## Mus musculus Csnk1d – Casein kinase I isoform delta

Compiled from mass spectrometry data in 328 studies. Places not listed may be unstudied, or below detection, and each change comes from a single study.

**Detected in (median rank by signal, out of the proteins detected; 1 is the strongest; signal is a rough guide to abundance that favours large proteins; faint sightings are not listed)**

hypothalamus | #720 of 6300 (3 studies, 690 to 2800)
pancreatic cancer organoids | #1200 of 5100 (1 study)
immortalized bone marrow-derived macrophages | #1200 of 3200 (2 studies)
spermatogonia | #1900 of 7300 (1 study)
skin | #1600 of 5100 (2 studies, 820 to 2400)
spermatocytes | #1900 of 7000 (1 study)
tenocytes | #1900 of 6200 (1 study)
Neuro-2a cells | #2100 of 6900 (3 studies, 1800 to 3600)
forebrain | #2200 of 7600 (1 study)
mast cells | #2000 of 6600 (1 study)
fibroblasts | #2200 of 7900 (1 study)
small cell lung cancer cells | #1900 of 5700 (1 study)
cerebral cortex | #2100 of 6700 (8 studies, middle half 1700 to 2700)
midbrain | #1800 of 5100 (1 study)
head | #2000 of 5800 (1 study)
activated CD4+ T cells | #1800 of 4600 (2 studies, 1800 to 1900)
naive CD4+ T cells | #1700 of 3800 (1 study)
spinal cord | #2000 of 5300 (2 studies, 1800 to 2100)
microglia | #2300 of 7000 (5 studies, 1800 to 4900)
glomerular endothelial cells | #1700 of 4000 (1 study)
neural stem cells | #2200 of 6200 (2 studies, 2000 to 2300)
brain | #2300 of 6600 (19 studies, middle half 1900 to 2900)
cultured microglia | #2400 of 7000 (1 study)
NIH-3T3 cells | #2200 of 6200 (4 studies, 1900 to 3500)
ML-1 cells | #2400 of 7100 (1 study)
pancreas | #2400 of 7400 (2 studies, 1000 to 3800)
glomerulus | #2200 of 6200 (4 studies, 2200 to 2500)
quadriceps muscle | #2000 of 4700 (2 studies, 1700 to 2200)
hippocampus | #2100 of 5300 (24 studies, middle half 1800 to 2500)
brainstem | #2100 of 5000 (2 studies, 1600 to 2500)
round spermatids | #2500 of 7000 (1 study)
blood progenitor cells | #2700 of 8300 (1 study)
embryonic fibroblasts | #2400 of 6400 (16 studies, middle half 2300 to 2800)
activated B cells | #2700 of 7800 (2 studies, 2500 to 2800)
pancreatic epithelial cells | #2200 of 5400 (1 study)
spinal cord macrophages | #2800 of 8400 (1 study)
Hepa 1-6 cells | #2700 of 7800 (1 study)
hepatoma cells | #2900 of 8600 (1 study)
MIN6 cells | #2800 of 8300 (1 study)
CD8+ T cells | #2600 of 6800 (11 studies, middle half 2200 to 2900)
striatum | #2400 of 6100 (6 studies, 1800 to 3900)
cerebellum | #2300 of 5500 (7 studies, 1800 to 2900)
distal colon | #2500 of 6000 (1 study)
retinal progenitor cells | #2200 of 4700 (1 study)
proximal colon | #2500 of 5900 (1 study)
embryonic stem cells | #2500 of 5900 (12 studies, middle half 2300 to 2900)
embryo | #2400 of 5700 (1 study)
jejunum | #2900 of 7600 (2 studies, 2600 to 3200)
lung tumor | #2300 of 5000 (2 studies, 1700 to 2900)
pancreatic islets | #3000 of 8400 (3 studies, 2100 to 3900)
LM3 cells | #2500 of 5800 (1 study)
blood basophils | #2000 of 3700 (1 study)
NCU10K cells | #2000 of 3600 (1 study)
mixed forebrain culture | #1900 of 3300 (1 study)
KP-1 cells | #2000 of 3600 (1 study)
Paneth cells (Mus musculus with Salmonella enterica) | #2300 of 4600 (1 study)
cortical neurons | #2500 of 5800 (4 studies, 1900 to 3300)
spinal cord neural stem cells | #2500 of 5400 (1 study)
gastruloids | #2400 of 5000 (1 study)
Paneth cells | #2300 of 4600 (1 study)
large intestine | #2900 of 7300 (1 study)
hippocampal neurons | #3000 of 8000 (1 study)
immortalized macrophages | #2000 of 3400 (2 studies, 1300 to 2600)
IMG microglial cells | #3000 of 7700 (2 studies, 2400 to 3600)
ileum | #2700 of 6100 (1 study)
stomach | #3000 of 7700 (3 studies, 2900 to 3100)
frontal cortex | #2600 of 5400 (2 studies, 1900 to 3200)
dentate gyrus | #2400 of 4700 (1 study)
nucleus pulposus | #2300 of 4300 (1 study)
muscle | #2100 of 3500 (1 study)
colon | #3100 of 7500 (5 studies, 1800 to 4700)
intestinal crypts | #2300 of 4100 (1 study)
mIMCD-3 cells | #2500 of 5100 (2 studies, 2300 to 2700)
olfactory bulb | #2600 of 5200 (2 studies, 1700 to 3500)
astrocytes | #2900 of 6800 (2 studies, 2300 to 3600)
intestinal epithelial cells | #3000 of 7300 (1 study)
AML12 cells | #2300 of 4100 (1 study)
lung | #3000 of 7000 (9 studies, middle half 2200 to 3300)
mesangial cells | #2200 of 3500 (1 study)
thalamus | #3500 of 8800 (1 study)
brown adipose tissue | #2900 of 6100 (3 studies, 2500 to 4900)
small intestine | #2900 of 6000 (2 studies, 2400 to 3300)
bone marrow-derived macrophages | #2900 of 6300 (4 studies, 2600 to 3800)
heart | #2700 of 5400 (8 studies, middle half 2200 to 3500)
bEnd.3 cells | #2700 of 5300 (2 studies, 2700 to 2800)
gastric epithelial cells | #2500 of 4400 (1 study)
liver endothelial cells | #2400 of 4100 (1 study)
podocytes | #2800 of 5500 (2 studies, 2300 to 3300)
LLC cells | #2900 of 5500 (1 study)
retina | #3200 of 6700 (4 studies, 2700 to 4600)
B16 cells | #2900 of 5600 (1 study)
embryonic cerebral cortex | #3100 of 6200 (2 studies, 3000 to 3200)
primary hepatocytes | #2800 of 4900 (2 studies, 2100 to 3500)
testis | #3500 of 7800 (4 studies, 2900 to 4600)
hepatocytes | #2900 of 5300 (2 studies, 1900 to 3900)
induced regulatory T cells | #2400 of 3800 (1 study)
pancreatic cancer cells | #3300 of 7100 (1 study)
neuroblastoma tumor | #3600 of 8200 (2 studies, 3500 to 3700)
bone marrow monocytes | #2600 of 4100 (1 study)
lung adenocarcinoma cells | #3000 of 5500 (1 study)
KPK cells | #2400 of 3700 (1 study)
bone marrow inflammatory monocytes | #3300 of 6700 (1 study)
T cells | #3300 of 6800 (2 studies, 3100 to 3600)
diaphragm | #3200 of 6100 (1 study)
nucleus accumbens | #3000 of 5400 (1 study)
Th2 cells | #3500 of 7100 (1 study)
colon epithelial cells | #3400 of 6800 (1 study)
left ventricle | #2900 of 5000 (2 studies, 2700 to 3200)
cardiomyocytes | #3100 of 5500 (1 study)
spleen B cells | #3200 of 5900 (2 studies, 2900 to 3600)
kidney | #3600 of 7000 (8 studies, middle half 3300 to 3700)
cultured hippocampal neurons | #2800 of 4400 (1 study)
BV-2 cells | #3600 of 7100 (2 studies, 3500 to 3700)
primary myoblasts | #2800 of 4100 (1 study)
hematopoietic progenitor cells | #3500 of 6600 (1 study)
spleen | #3900 of 8100 (7 studies, 2200 to 4800)
C2C12 cells | #3700 of 7200 (1 study)
kidney tubules | #3400 of 6100 (2 studies, 3300 to 3500)
liver | #3300 of 5700 (37 studies, middle half 2800 to 3700)
lymph node T cells | #3700 of 7000 (1 study)
bone marrow | #3800 of 7600 (2 studies, 3600 to 4100)
AML cells | #3300 of 5600 (1 study)
pluripotent stem cells | #3700 of 7000 (1 study)
naive CD8+ T cells | #3000 of 4700 (2 studies, 2800 to 3300)
anterior presomitic mesoderm | #3800 of 7500 (1 study)
left atrium | #3200 of 5300 (2 studies, 2800 to 3700)
liver sinusoidal endothelial cells | #3600 of 6500 (1 study)
aorta | #3100 of 4800 (1 study)
right ventricle | #3100 of 4800 (2 studies, 2800 to 3400)
preCFU-E bone marrow progenitors | #3000 of 4400 (1 study)
soleus muscle | #3200 of 5100 (2 studies, 2900 to 3500)
bone marrow neutrophils | #2900 of 4200 (1 study)
Th17 cells | #3500 of 6000 (1 study)
CD4+ T cells | #3800 of 7100 (5 studies, 2500 to 4200)
intestine | #4000 of 7600 (3 studies, 2300 to 4600)
prefrontal cortex | #3700 of 6300 (2 studies, 3300 to 4100)
thoracic aorta | #4100 of 7900 (1 study)
Hoxb8 progenitor cells | #3200 of 4800 (1 study)
thymus | #4200 of 7900 (2 studies, 3900 to 4500)
cytotoxic T cells | #3900 of 6700 (4 studies, 2800 to 4200)
gonadal adipose tissue | #3800 of 6400 (1 study)
RAW264.7 cells | #3300 of 4900 (1 study)
kidney glomerulus | #4500 of 8800 (1 study)
gonadal white adipocytes | #4200 of 7600 (1 study)
B cells | #4000 of 6800 (2 studies, 3900 to 4100)
Ba/F3 cells | #3400 of 4900 (1 study)
adipose tissue | #3900 of 6500 (1 study)
primary neurons | #4700 of 9200 (1 study)
posterior presomitic mesoderm | #4300 of 7400 (1 study)
colon epithelium (Mus musculus with Citrobacter rodentium) | #3900 of 6300 (1 study)
glomeruli | #4900 of 9700 (1 study)
blood myeloid cells | #3900 of 6000 (1 study)
subcutaneous white adipose tissue | #3900 of 6100 (3 studies, 1700 to 4700)
ovary | #4200 of 6900 (2 studies, 3900 to 4500)
skeletal muscle | #4600 of 7500 (2 studies, 4000 to 5100)
cortex | #4300 of 6700 (1 study)
γδT17 cells | #4100 of 6100 (1 study)
MutuDC cells | #4400 of 6400 (1 study)
cardiac outflow tract | #4300 of 6200 (1 study)
MH22a cells | #4400 of 6300 (1 study)
somites | #5100 of 7500 (1 study)
spinal cord stem cell cultures | #5300 of 7700 (1 study)
visceral adipose tissue | #5900 of 8700 (1 study)

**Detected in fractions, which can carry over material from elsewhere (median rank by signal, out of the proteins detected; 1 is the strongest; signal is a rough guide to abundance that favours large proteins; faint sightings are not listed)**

B16-F10 cells, protein aggregates | #180 of 1400 (1 study)
cerebral cortex, synaptoneurosomes | #1500 of 8600 (1 study)
hippocampus, synaptosomes | #1400 of 6400 (2 studies, 1300 to 1500)
cerebral cortex, synaptosomes | #1400 of 6400 (2 studies, 1400 to 1500)
pluripotent stem cells, chromatin | #1400 of 5600 (1 study)
striatum, synaptosomes | #1700 of 7800 (1 study)
embryonic stem cells, nucleus | #1900 of 6700 (1 study)
cerebral cortex, cytosol | #2200 of 8200 (1 study)
hippocampus, cytosol | #2200 of 7800 (1 study)
embryonic stem cells, chromatin | #2200 of 7900 (1 study)
lung, nuclear extract | #2200 of 7400 (1 study)

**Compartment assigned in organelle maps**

nucleus | liver

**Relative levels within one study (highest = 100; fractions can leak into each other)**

microglia 100, cultured microglia 79, BV-2 cells 35
brain 100, skeletal muscle 96, small intestine 75, lung 64, down to kidney 29
fractions of 4T1 cells: blebbisomes 100, small extracellular vesicles 85, large extracellular vesicles 82, 2800 g pellet 64, down to motile vesicles 13

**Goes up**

LPS + IL-4 stimulation vs naive [primary B cells from mouse lymph nodes, activated in culture]: 3.2× (n=3)
activated vs naive [primary B cells from mouse lymph nodes]: 2.1× (n=3)
LPS and IL-4 (24 h) vs naive [CD19+ B cells sorted from lymph nodes of adult C57BL/6 mice]: 1.8× (n=3)
anti-CD40 + IL-4 (40 h) vs naive [B cells purified from lymph nodes of adult C57BL/6 mice]: 2.2× (n=3)
anti-IgM (40 h) vs naive [B cells purified from lymph nodes of adult C57BL/6 mice]: 1.6× (n=3)
anti-IgM + anti-CD40 (40 h) vs naive [B cells purified from lymph nodes of adult C57BL/6 mice]: 1.9× (n=3)
anti-IgM + anti-CD40 + IL-4 (40 h) vs naive [B cells purified from lymph nodes of adult C57BL/6 mice]: 2.4× (n=3)
anti-IgM + IL-4 (40 h) vs naive [B cells purified from lymph nodes of adult C57BL/6 mice]: 2.8× (n=3)
Compound 27 Elovl1 inhibitor (7 days) vs vehicle [membrane fraction of bone marrow cells from INR leukemic mice co-cultured with bone marrow endothelial cells]: 1.6× (n=3)
CD3/CD28 activation for 24 h vs non-stimulated, empty vector [primary CD4+ T cells from mice transduced with an empty vector]: 1.6× (n=4)
CD3/CD28 activation for 48 h vs non-stimulated, empty vector [primary CD4+ T cells from mice transduced with an empty vector]: 1.7× (n=4)
Ant2 knockout vs wild type [CD8 T cells from spleen of mice]: quantified only in Ant2 knockout (n=5)
CD3/CD28 stimulation for 48 h vs not stimulated, Foxk1 knockout [CD8+ T cells from wild-type mice]: 1.8× (n=4)
NPLC0393 vs no NPLC0393, both with CCl4 [liver of male C57BL/6 mice]: 1.3× (n=3)

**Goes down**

cycloheximide vs none, during 4.5 h anti-CD3 restimulation, wild type [in vitro activated cytotoxic T lymphocytes from mouse, maintained in IL-2]: 1.8× (n=4)
PD0325901 only (CHIR99021 withdrawn) for 1 day vs 2iL [mouse E14Tg2a embryonic stem cells]: 1.6× (n=3)
Neisseria OMVs (50 µg/mL, 24 h) vs PBS [mouse macrophages in culture]: 1.8× (n=3)

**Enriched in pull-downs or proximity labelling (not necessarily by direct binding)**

PSD95 turboID vs cytosolic turboID [streptavidin pull-downs of biotinylated proteins from mouse cortical neurons]: 2.4× (n=2)
β17-mCherry pull-down vs mCherry alone [anti-mCherry immunoprecipitates from lentivirally transduced primary cortical neurons of mouse embryos cultured in vitro]: quantified only in β17 bait (n=4)
PSD95 intrabody-TurboID vs control TurboID, AppNL-G-F mice, 1 month [biotinylated proteins captured from hippocampal CA1 pyramidal neurons of mice]: 2.5× (n=4)
PSD95-TurboID in stratum oriens vs control TurboID [biotinylated proteins captured from hippocampal CA1 of mice]: 2.8× (n=4)
PSD95-TurboID in stratum radiatum vs control TurboID [biotinylated proteins captured from hippocampal CA1 of mice]: 3.6× (n=4)
PSD95 intrabody-TurboID vs control TurboID [biotinylated proteins captured from hippocampal CA1 pyramidal neurons of mice]: 2.3× (n=4)
anti-PER2 immunoprecipitation vs IgG control, wild-type extract [immunoprecipitates from liver nuclear extracts of mice]: quantified only in PER2 IP wild-type (n=2)
anti-PER2 immunoprecipitation from wild-type vs Per1/2 knockout extract [immunoprecipitates from liver nuclear extracts of mice]: quantified only in PER2 IP wild-type (n=2)
anti-CRY1 immunoprecipitation from wild-type vs Cry1/2 knockout extract, ZT0 [immunoprecipitates from liver nuclear extracts of mice]: quantified only in CRY1 IP WT ZT0 (n=2)
CHD1 antibody pull-down vs IgG control pull-down [anti-CHD1 pull-downs of crosslinked chromatin from mouse prostate adenocarcinoma epithelial cells vs anti-IgG pull-downs of crosslinked chromatin from mouse prostate adenocarcinoma epithelial cells]: quantified only in CHD1 RIME (n=2)

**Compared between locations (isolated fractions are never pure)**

MoVes vs small EVs [extracellular vesicles from mouse 4T1 breast cancer cells]: 4.9× lower (n=3)
MoVes vs large EVs [extracellular vesicles from mouse 4T1 breast cancer cells]: 5.1× lower (n=3)
kidney vs brain [Mus musculus]: 2× lower (n=2)
liver vs brain [Mus musculus]: 2× lower (n=2)
mesangial cells vs endothelial cells [Mus musculus]: 1.9× lower (n=5)
nucleus vs whole cell input [mouse neural stem cells]: 1.5× higher (n=4)
pDC vs cDC2 [Mus musculus]: 1.5× lower (n=4)
podocytes vs endothelial cells [Mus musculus]: 2× lower (n=5)
outer nuclear layer vs photoreceptor segments, in control mice [Mus musculus]: 1.6× higher (n=6)

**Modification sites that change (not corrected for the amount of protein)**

S328 phosphorylation (Q9DC28): JAK2 V617F vs wild-type JAK2, both untreated [mouse Ba/F3 pro-B cells expressing JAK2]: 1.6× lower (n=4)
S328 phosphorylation (Q9DC28): 72 h of epiblast-like cell induction vs untreated [mouse embryonic stem cells (E14TG2a) differentiated towards epiblast-like cells]: 2.8× higher (n=4)
S331 phosphorylation (Q9DC28): JAK2 V617F vs wild-type JAK2, both untreated [mouse Ba/F3 pro-B cells expressing JAK2]: 3.3× lower (n=4)
S331 phosphorylation (Q9DC28): EPO vs untreated, wild-type JAK2 [mouse Ba/F3 pro-B cells expressing JAK2]: 2.1× lower (n=4)
S331 phosphorylation (Q9DC28): Ybx1 shRNA knockdown vs non-targeting shRNA [mouse Ba/F3 pro-B cells expressing JAK2 V617F]: 1.8× higher (n=4)
S331 phosphorylation (Q9DC28): 32 °C vs 37 °C, both in 350 mOsm/l medium [quiescent primary lung fibroblasts from mice, grown to confluence in culture]: 1.8× lower (n=2)
S382 phosphorylation (Q9DC28): 72 h of epiblast-like cell induction vs untreated [mouse embryonic stem cells (E14TG2a) differentiated towards epiblast-like cells]: 2× lower (n=4)
S382 phosphorylation (Q9DC28): day 3 vs day 1 after plating, Erk1 R84H [mouse NIH3T3 cell clones stably expressing human Erk1]: 6.2× lower (n=3)
S382 phosphorylation (Q9DC28): BVD-523 vs no inhibitor, Erk1 R84S, day 3 [mouse NIH3T3 cell clones stably expressing human Erk1]: 2.9× lower (n=3)
S396 phosphorylation (Q9DC28): EPO vs untreated, wild-type JAK2 [mouse Ba/F3 pro-B cells expressing JAK2]: 1.8× higher (n=4)
S396 phosphorylation (Q9DC28): ruxolitinib and EPO vs EPO alone, wild-type JAK2 [mouse Ba/F3 pro-B cells expressing JAK2]: 1.8× lower (n=4)
T347 phosphorylation (Q9DC28): insulin stimulation vs no insulin, both untreated [3T3-L1 adipocytes differentiated in culture from fibroblasts]: 2.7× higher (n=4)
T347 phosphorylation (Q9DC28): ruxolitinib and EPO vs EPO alone, wild-type JAK2 [mouse Ba/F3 pro-B cells expressing JAK2]: 2.3× lower (n=4)
T355 phosphorylation (Q9DC28): long-acting glucagon analogue vs vehicle, chow diet [liver of mice]: 1.6× lower (n=4)